## Mus musculus Atp8b3 (Phospholipid-transporting ATPase IK) [Q6UQ17]

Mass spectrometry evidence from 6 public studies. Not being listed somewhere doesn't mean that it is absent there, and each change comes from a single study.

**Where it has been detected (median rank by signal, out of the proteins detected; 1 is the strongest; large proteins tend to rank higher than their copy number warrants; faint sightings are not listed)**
- sperm | #580 of 4200 (3 studies, 370 to 600)
- cortical GFP-negative cells | #670 of 3200 (1 study)
- colon | #4800 of 8800 (1 study)
- testis | #5900 of 8400 (1 study)